== erb14, 14-3-3 protein in Chlamydomonas reinhardtii ==

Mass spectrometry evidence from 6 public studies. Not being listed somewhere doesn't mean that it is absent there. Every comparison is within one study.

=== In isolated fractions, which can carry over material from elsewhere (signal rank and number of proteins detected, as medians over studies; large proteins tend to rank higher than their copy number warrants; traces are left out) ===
cultured cells, thylakoids  rank 95 of 2200 (1 study)
flagella, membrane and matrix  rank 51 of 560 (1 study)
cultured cells, culture medium  rank 68 of 690 (1 study)
cultured cells, membranes  rank 140 of 1800 (1 study)
cultured cells, extracellular vesicles  rank 230 of 1400 (1 study)
cultured cells, cilia  rank 220 of 820 (1 study)